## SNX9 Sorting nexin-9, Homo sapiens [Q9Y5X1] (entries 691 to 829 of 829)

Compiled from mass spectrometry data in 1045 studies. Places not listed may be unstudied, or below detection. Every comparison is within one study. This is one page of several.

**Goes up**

* STARD7 shRNA knockdown vs control shRNA [human MCF7 breast cancer cells]: 1.5× (n=3)
* long-term estrogen-deprived (LTED) cells in their own estrogen-free medium vs parental cells in normal medium [human MCF7 breast cancer cells]: 1.6× (n=3)
* long-term estrogen deprivation vs parental regular medium [human MCF7 breast cancer cells]: 1.6× (n=3)
* palbociclib (7 days) vs DMSO, in serum-containing medium [human MDA-MB-231 breast cancer cells]: 1.4× (n=2)
* MDA-MB-231 triple-negative breast cancer cells vs non-tumorigenic MCF-10A cells [human MDA-MB-231 breast cancer cells vs human MCF-10A breast epithelial cells]: 1.6× (n=9)
* radioresistant vs parental (radiosensitive) [human MDA-MB-231 triple-negative breast cancer cells]: 2.6× (n=3)
* CAF-induced MDSC vs immature dendritic cells [monocyte-derived myeloid cells from healthy human blood donors]: 1.7× (n=3)
* pancreatic ductal adenocarcinoma vs normal [formalin-fixed paraffin-embedded pancreas tissue from people]: 1.5× (n=9)
* 5 uM brequinar (7 days) vs DMSO [human PaTu-8902 pancreatic cancer cells]: 1.5× (n=3)
* PC3 prostate cancer cells vs benign RWPE-1 cells, both in MEM [human PC3 prostate cancer cells vs human RWPE-1 benign prostate epithelial cells]: 1.9× (n=3)
* compound T (48 h) vs DMSO [human PC3 cells]: 1.6× (n=3)
* retinoic acid (7 days) vs vehicle [human SH-SY5Y neuroblastoma cells]: quantified only in RA 7 d (n=3)
* FT671 vs DMSO, undifferentiated [human SH-SY5Y neuroblastoma cells]: 1.6× (n=3)
* retinoic acid then retinoic acid plus TPA in 10% FBS for 6 days vs undifferentiated [human SH-SY5Y neuroblastoma cells]: 1.7× (n=3)
* retinoic acid then retinoic acid plus TPA in 3% FBS for 6 days vs undifferentiated [human SH-SY5Y neuroblastoma cells]: 1.7× (n=3)
* 10-fold excess cysteine vs complete medium (24 h) [human SKBR3 cells]: 1.8× (n=3)
* acidic pH 6.4 vs pH 7.4, both in hypoxia [human SW1222 colorectal cancer cells]: 1.7× (n=3)
* SW620 vs SW480 cells [human SW620 colorectal adenocarcinoma cells vs human SW480 colorectal adenocarcinoma cells]: 1.3× (n=3)
* PMA-differentiated M0 macrophages vs undifferentiated THP-1 monocytes [PMA-differentiated human THP-1 macrophages vs human THP-1 cells]: 2.7× (n=3)
* etoposide-resistant WERI-ETOR vs parental WERI-RB1 [human WERI-RB1 retinoblastoma cells]: 1.5× (n=5)
* aging vs control [human WI-38 fibroblast cells]: 1.4×

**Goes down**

* adipogenic differentiation (14 days) vs undifferentiated [human bone marrow-derived mesenchymal stromal cells expanded in culture]: 1.9× (n=5)
* 96 h after BCR stimulation vs before stimulation [primary chronic lymphocytic leukemia B cells from peripheral blood of patients, cultured ex vivo]: 1.5× (n=6)
* cortical organoids (IDMA medium) vs undifferentiated iPSCs [10-week cortical organoids differentiated from human induced pluripotent stem cells vs human induced pluripotent stem cells (UCLiOO017-A-1 line)]: 1.8× (n=3)
* cortical organoids (BrainPhys medium) vs undifferentiated iPSCs [10-week cortical organoids differentiated from human induced pluripotent stem cells vs human induced pluripotent stem cells (UCLiOO017-A-1 line)]: 2.7× (n=3)
* rosiglitazone vs solvent control [adipocytes differentiated in culture from stromal vascular fraction cells of human subcutaneous adipose tissue]: 1.9× (n=7)
* embryoid bodies vs iPSCs [embryoid bodies differentiated from human hi12 iPSCs vs human hi12 induced pluripotent stem cells]: 1.4× (n=3)
* Barrett's esophagus vs normal esophagus [esophageal biopsies from humans]: 4× (n=5)
* invasive carcinoma vs FOXJ1-negative epithelium [laser-microdissected epithelial cells from human fallopian tube lesions and high-grade serous carcinoma]: 1.7× (n=6)
* cerebral amyloid angiopathy vs non-demented controls (Braak 0-3) [frontal cortex tissue homogenates from human donors]: 1.6× (n=5)
* BRG1 knockout after 8 months vs early time point [human HCT116 colorectal cancer cells]: 1.4× (n=2)
* AAV5 triple transfection (72 h) vs mock transfection [human FreeStyle 293-F (HEK293) suspension cells]: 1.5× (n=3)
* MG132 vs DMSO in complete medium [human HEK293T cells]: 1.9× (n=4)
* MG132 vs DMSO in cysteine-free medium [human HEK293T cells]: 1.7× (n=4)
* LYSET knockout vs wild type [lysosomes purified from human HEK293T cells]: 20× (n=3)
* NCGC-6782 (1 µM, 24 h) vs DMSO [human HT-1080 cells]: 1.5× (n=4)
* iPSC 201B7 vs parental dermal fibroblasts [human induced pluripotent stem cells 201B7 vs human dermal fibroblasts HDF1388 in culture]: 9× (n=3)
* aneurysm tissue without thrombus vs control aorta [infrarenal abdominal aorta tissue from human adults]: 1.8× (n=5)
* JC polyomavirus infection (day 28) vs mock infection [small extracellular vesicles from the supernatant of human iPSC-derived astrocytes]: 1.7× (n=4)
* pro-fibrotic conditions (no bFGF, higher seeding density) vs control (bFGF) [decellularized extracellular matrix deposited by iPSC-derived cardiac fibroblasts]: 2.4× (n=3)
* day 60 vs day 5 of maturation, wild type [human iPSC-derived cardiomyocytes]: 2.2× (n=3)
* day 4 of differentiation vs day 0 iPSCs [human Ff-I01 iPSCs differentiated into hepatocyte-like cells in 2D culture]: 1.4× (n=2)
* day 7 of differentiation vs day 0 iPSCs [human Ff-I01 iPSCs differentiated into hepatocyte-like cells in 2D culture]: 1.5× (n=3)
* chronic BRAF-inhibitor resistant vs parental, both DMSO-treated [human K029A melanoma cells]: 2.3× (n=3)
* TGF-β1 (72 h) vs untreated [culture medium of human kidney PDGFRβ+ mesenchymal cells]: 1.4× (n=3)
* hepatocellular carcinoma tumor vs matched adjacent non-tumor tissue [liver tissue of hepatocellular carcinoma patients]: 1.7× (n=8)
* hepatocellular carcinoma tumor vs adjacent non-tumorous liver [immune cell-depleted cell pellets (tumor, hepatocyte and stromal cells) from liver tissue of patients with hepatocellular carcinoma]: 1.6× (n=29)
* LNCaP prostate cancer cells vs benign RWPE-1 cells, both in MEM [human LNCaP prostate cancer cells vs human RWPE-1 benign prostate epithelial cells]: 2× (n=3)
* day 15 of differentiation vs day 0, wild type [human LUHMES cells differentiated towards neurons in culture]: 1.7× (n=3)
* NEDD4 siRNA knockdown vs control siRNA [human MDA-MB-231 breast cancer cells]: 1.6× (n=3)
* actinomycin D (18 h) vs untreated [human MDA-MB-231 breast cancer cells]: 1.9× (n=5)
* formalin-fixed paraffin-embedded vs fresh frozen preservation [WHO grade I meningioma tumour tissue from patients]: 1.7× (n=8)
* IGF1 supplementation vs none, day 3 of differentiation [primary human myotubes differentiated in culture from skeletal muscle myoblasts in serum-free medium]: 2.2× (n=4)
* IGF1 supplementation vs none, day 5 of differentiation [primary human myotubes differentiated in culture from skeletal muscle myoblasts in serum-free medium]: 2.5× (n=4)
* IGF1 supplementation vs none, day 7 of differentiation [primary human myotubes differentiated in culture from skeletal muscle myoblasts in serum-free medium]: 2.2× (n=4)
* IGF1 supplementation vs none, day 8 of differentiation [primary human myotubes differentiated in culture from skeletal muscle myoblasts in serum-free medium]: 2.2× (n=4); this study has 3 more such comparisons
* KANSL2 overexpression vs empty-vector control [human NCI-H929 multiple myeloma cells]: 1.3× (n=4)
* signet ring carcinoma cells vs non-cancerous epithelial cells [laser-microdissected cells from formalin-fixed prostate tissue of a patient with signet ring cell carcinoma]: 2.1× (n=3)
* day 18 vs day 0 of neuronal induction, 3D culture [human ReNcell neural stem cells differentiated into neurons]: 1.3× (n=2)
* palbociclib alone (enlarged) vs palbociclib plus Torin1 for 6 days [human RPE1 cells arrested in G1 with palbociclib]: 1.5× (n=3)
* enlarged cells vs contact-inhibited cells, both in palbociclib for 6 days [human RPE1 cells arrested in G1 with palbociclib]: 1.4× (n=3)
* differentiated vs undifferentiated, wild type [human SH-SY5Y neuroblastoma cells]: 1.8× (n=3)
* ST8Sia2 siRNA silencing vs transfection reagent alone, both infected with T. cruzi [human SH-SY5Y neuroblastoma cells infected with Trypanosoma cruzi]: quantified only in control (n=3)
* synovial sarcoma vs undifferentiated pleomorphic sarcoma [formalin-fixed paraffin-embedded soft tissue sarcoma tumours from patients]: 1.5× (n=8)
* DYRK1A knockdown (doxycycline 72 h) vs same cells without doxycycline [human U251 glioblastoma cells carrying doxycycline-inducible shRNA]: 1.6× (n=3)
* DYRK1A shRNA vs scramble control, both with doxycycline for 72 h [human U251 glioblastoma cells carrying doxycycline-inducible shRNA]: 1.7× (n=3)

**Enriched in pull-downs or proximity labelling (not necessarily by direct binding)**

* CAR-BirA BioID vs control construct [streptavidin pull-downs from human 16HBE bronchial epithelial cells]: 3200× (n=4)
* CD9-TurboID vs cytosolic TurboID, 30 min biotin [streptavidin pull-downs of biotinylated proteins from CD9-knockout human A549 lung epithelial cells]: 2.1× (n=3)
* CD9-TurboID vs cytosolic TurboID, 60 min biotin [streptavidin pull-downs of biotinylated proteins from CD9-knockout human A549 lung epithelial cells]: 3.1× (n=3)
* CD9-TurboID vs cytosolic TurboID, 240 min biotin [streptavidin pull-downs of biotinylated proteins from CD9-knockout human A549 lung epithelial cells]: 6.1× (n=3)
* RP11-433J24.5 microprotein pull-down vs FLAG control [anti-FLAG pull-downs from human cells expressing FLAG-tagged constructs]: quantified only in RP11-433J24.5 bait (n=3)
* wild-type (0 h) CK1α pull-down vs CK1α knockout [anti-CK1α immunoprecipitates from human cultured cells]: 2.4× (n=4)
* wild-type (2 h) CK1α pull-down vs CK1α knockout [anti-CK1α immunoprecipitates from human cultured cells]: 2.5× (n=4)
* RING1B pull-down vs IgG control, cycling cells [anti-RING1B pull-downs from human fibroblasts vs anti-IgG pull-downs from human fibroblasts]: 9.1× (n=3)
* RING1B pull-down vs IgG control, quiescent cells [anti-RING1B pull-downs from human fibroblasts vs anti-IgG pull-downs from human fibroblasts]: 6.4× (n=3)
* RNA1.2 sense probe vs antisense probe [lncRNA RAP-MS pull-downs from human foreskin fibroblasts lytically infected with HCMV Toledo]: quantified only in RNA1.2 sense (n=2)
* RPN11-biotin pull-down vs untagged wild-type control, not crosslinked [streptavidin pull-downs from human HCT116 cells]: quantified only in RPN11 bait (n=2)
* nsp1-BioID2 pull-down vs BioID2-HA control pull-down [streptavidin pull-downs of biotinylated proteins from human HEK293 cells expressing BioID2 fusions]: quantified only in nsp1-BioID2 (n=2)
* P44L HA-N-MYC pull-down vs control pull-down [anti-HA pull-downs from human HEK293 cells]: quantified only in P44L N-MYC (n=2)
* RNPS1 C-terminal deletion-TurboID vs NLS-TurboID control [streptavidin pull-downs of biotinylated proteins from human HEK293 Flp-In T-REx cells expressing FLAG-TurboID constructs]: quantified only in RNPS1 DelC (n=4)
* RNPS1 RRM-TurboID vs NLS-TurboID control [streptavidin pull-downs of biotinylated proteins from human HEK293 Flp-In T-REx cells expressing FLAG-TurboID constructs]: quantified only in RNPS1 RRM (n=4)
* APEX2-CFTR WT pull-down vs non-transfected cells [streptavidin pull-downs of biotinylated proteins from human HEK293 cells]: quantified only in APEX2-CFTR WT (n=3)
* TwinStrep-AMPK alpha1 pull-down vs vector control pull-down [Strep affinity pull-downs from human HEK293T cells]: 18× (n=3)
* APEX2-SEC12 vs APEX2 alone, in parental cells [human 293T cells expressing APEX2 alone or APEX2-tagged ER exit site components]: quantified only in PAR SEC12 (n=4)
* APEX2-SEC13 vs APEX2 alone, in parental cells [human 293T cells expressing APEX2 alone or APEX2-tagged ER exit site components]: quantified only in PAR SEC13 (n=4)
* APEX2-SEC23B vs APEX2 alone, in parental cells [human 293T cells expressing APEX2 alone or APEX2-tagged ER exit site components]: quantified only in PAR SEC23B (n=4)
* APEX2-SEC24A vs APEX2 alone, in parental cells [human 293T cells expressing APEX2 alone or APEX2-tagged ER exit site components]: quantified only in PAR SEC24A (n=4); this study has 7 more such comparisons
* HA-NS1 (F103/M106, G184) pull-down vs untransfected control [anti-HA pull-downs from human HEK293T cells]: 4.1× (n=4)
* BioID2-LRRK2 pull-down vs BioID2 tag alone [BioID2 streptavidin pull-downs from human HEK293T cells]: 6.1× (n=9)
* anti-TOPBP1 pull-down vs control IgG pull-down [anti-TOPBP1 or control IgG pull-downs from human HEK293TN cells]: quantified only in TOPBP1 IP (n=9)
* anti-AAK1 IP from wild-type vs AAK1 knockout cells [anti-AAK1 immunoprecipitates from human hTERT RPE1 cells]: 11× (n=4)
* probe BG135 pull-down vs control beads [streptavidin bead pull-downs from lysate of human INA-6 myeloma cells]: quantified only in probe BG135 (n=3)
* probe BG137 pull-down vs control beads [streptavidin bead pull-downs from lysate of human INA-6 myeloma cells]: quantified only in probe BG137 (n=3)
* 3D spheres enriched for cancer stem cells vs adherent 2D culture [primary high-grade serous ovarian cancer cells derived from patient ascites and cultured ex vivo]: 2.3× (n=10)
* APEX2-CCNF biotinylation with biotin-phenol vs without biotin-phenol [streptavidin pull-downs from human SH-SY5Y cells stably expressing myc-APEX2-CCNF]: 2.6× (n=3)
* anti-TBC1D4 pull-down (basal) vs control IgG [anti-TBC1D4 immunoprecipitates from human skeletal muscle]: quantified only in Basal (n=4)
* anti-TBC1D4 pull-down (insulin-stimulated) vs control IgG [anti-TBC1D4 immunoprecipitates from human skeletal muscle]: quantified only in Insulin (n=4)
* RPA70 pull-down vs IgG control [anti-RPA70 immunoprecipitates from FACS-sorted G1-phase human U-2 OS FUCCI cells vs anti-IgG control immunoprecipitates from FACS-sorted G1-phase human U-2 OS FUCCI cells]: 24× (n=4)
* MCL1 pull-down vs control IgG, in control siRNA cells [immunoprecipitates from human U2OS cells]: 4× (n=3)

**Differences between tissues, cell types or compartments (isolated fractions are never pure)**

* embryonal carcinoma cells vs foreskin fibroblasts [Homo sapiens]: 39× lower (n=3)
* primary adipocytes vs stromal vascular fraction [Homo sapiens]: 1.6× lower (n=7)
* milk fat globule membrane fraction vs intact milk fat globules [washed milk fat globules from human breast milk]: 2.3× higher (n=12)
* nucleus vs cytosol, resting cells [Homo sapiens CD4+ T cells]: 2.2× lower (n=3)
* membrane/organelle fraction vs cytosol, resting cells [Homo sapiens CD4+ T cells]: 1.8× lower (n=3)
* isolated cerebral vessels vs bulk cortical tissue [cortical brain tissue of healthy adult humans]: 2.3× lower (n=4)
* nucleus vs cytoplasm in mock-infected cells [Homo sapiens cultured cells]: 4× higher (n=4)
* embryonic stem cells vs foreskin fibroblasts [Homo sapiens]: 110× lower (n=3)
* fibroblasts vs embryonic stem cells [Homo sapiens]: 2.2× higher (n=3)
* fibroblastic focus vs adjacent alveoli [Homo sapiens]: 2.5× higher (n=6)
* fibroblastic foci vs IPF alveoli [laser-capture microdissected formalin-fixed lung tissue from humans]: 8.7× higher (n=12)
* fibroblasts vs iPSCs [Homo sapiens]: 4.7× higher (n=3)
* foreskin fibroblasts vs H9 embryonic stem cells [Homo sapiens]: 2.8× higher (n=3)
* foreskin fibroblasts vs HS980 embryonic stem cells [Homo sapiens]: 2.9× higher (n=3)
* nuclear vs cytoplasmic fraction, mock-infected [Homo sapiens foreskin fibroblasts]: 2× lower (n=3)
* nuclear fraction vs cytoplasmic fraction [Homo sapiens HEK293F cells]: 2.1× lower (n=4)
* HepG2 cells vs PH5CH hepatocytes [Homo sapiens]: 2.2× higher (n=3)
* HLE cells vs PH5CH hepatocytes [Homo sapiens]: 4.2× higher (n=3)
* HT-29 cells vs iPSCs [Homo sapiens]: 1.6× lower (n=3)
* HUVECs vs iPSCs [Homo sapiens]: 7.6× higher (n=3)
* hiPS cells vs HEK293 cells, both carrying inducible KRAB-dCas9 [Homo sapiens]: 2× lower (n=3)
* KURAMOCHI vs CAOV3 cells [Homo sapiens]: 2.5× lower (n=6)
* stroma vs tumor epithelium [Homo sapiens]: 2.2× higher (n=15)
* small extracellular vesicles vs cell lysate [human SW620 colorectal cancer cells]: 5.3× higher (n=3)
* large extracellular vesicles vs cell lysate [human SW620 colorectal cancer cells]: 4.1× higher (n=3)
* small membrane-bound remnants vs cell lysate [human SW620 colorectal cancer cells]: 3.4× higher (n=3)
* fibroblast-like synoviocytes vs mesenchymal stromal cells [Homo sapiens]: 3.5× higher (n=5)
* extruded nanovesicles vs whole cell lysate [Homo sapiens trophectoderm stem cells]: 3× higher (n=5)
* extracellular vesicles vs whole cell lysate [Homo sapiens trophectoderm stem cells]: 2.2× higher (n=6)

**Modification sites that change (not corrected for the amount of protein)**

* S116 phosphorylation (Q9Y5X1): overnight delay vs direct processing, both snap-frozen [mononuclear cells from acute myeloid leukemia patient blood, snap-frozen]: 3× higher (n=2)
* S116 phosphorylation (Q9Y5X1): LB-100 (4 µM, 12 h) vs untreated [human SW-480 colorectal adenocarcinoma cells]: 1.7× lower (n=4)
* S121 phosphorylation (Q9Y5X1): CRP-XL (10 µg/ml, 5 min) vs resting [washed blood platelets from healthy adult volunteers]: 1.7× higher (n=5)
* S121 phosphorylation (Q9Y5X1): 10% serum (10 min) vs untreated [human cardiac myocytes (HCM) in culture]: 140× lower (n=4)
* S183 phosphorylation (Q9Y5X1): vvDD-IL2 vaccinia virus infection vs mock [human PANC-1 pancreatic carcinoma cells]: 1.8× higher (n=4)
* S200 phosphorylation (Q9Y5X1): USP7 inhibitor (2 h) vs untreated [human retinal pigment epithelial cells]: 1.4× higher (n=3)
* S200 phosphorylation (Q9Y5X1): USP7 inhibitor (4 h) vs untreated [human retinal pigment epithelial cells]: 1.6× higher (n=2)
* S268 phosphorylation (Q9Y5X1): vvDD-IL2 vaccinia virus infection vs mock [human PANC-1 pancreatic carcinoma cells]: 1.7× higher (n=4)
* T138 phosphorylation (Q9Y5X1): 2 µM rosiglitazone vs solvent control [differentiated human SGBS adipocytes at day 12]: quantified only in solvent (n=4)
* T138 phosphorylation (Q9Y5X1): differentiated adipocytes (solvent) vs preadipocytes [differentiated human SGBS adipocytes at day 12 vs human SGBS preadipocytes]: quantified only in solvent (n=4)
* T279 phosphorylation (Q9Y5X1): 10% serum (10 min) vs untreated [human cardiac myocytes (HCM) in culture]: 4.9× lower (n=4)